**Galactokinase (tag-96), Caenorhabditis elegans**

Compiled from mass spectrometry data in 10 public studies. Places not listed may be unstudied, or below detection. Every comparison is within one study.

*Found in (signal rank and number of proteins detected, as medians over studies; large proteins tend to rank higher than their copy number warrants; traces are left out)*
dauer larva | #1500 of 3100 (1 study)
whole organism | #2400 of 5200 (2 studies, 2300 to 2500)
larva | #2100 of 3300 (1 study)
whole animal | #2700 of 5000 (3 studies, 2100 to 3000)
young adult | #2800 of 5400 (1 study)
whole body | #3300 of 5100 (3 studies, 2500 to 3400)

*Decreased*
L3 larvae (exiting dauer) vs dauer larvae — whole daf-2(e1370) mutant Caenorhabditis elegans larvae — 2.6x (n=3)